Title: Homo sapiens Dual specificity phosphatase 29 (DUSP29)

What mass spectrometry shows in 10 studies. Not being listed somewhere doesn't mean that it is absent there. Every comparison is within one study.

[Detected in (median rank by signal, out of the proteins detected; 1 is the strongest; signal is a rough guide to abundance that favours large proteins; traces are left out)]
  soleus muscle | no. 1600 of 4700 (2 studies, 1100 to 2200)
  skeletal muscle | no. 1400 of 3000 (7 studies, 960 to 1600)
  skeletal muscle fibers | no. 1400 of 2200 (1 study)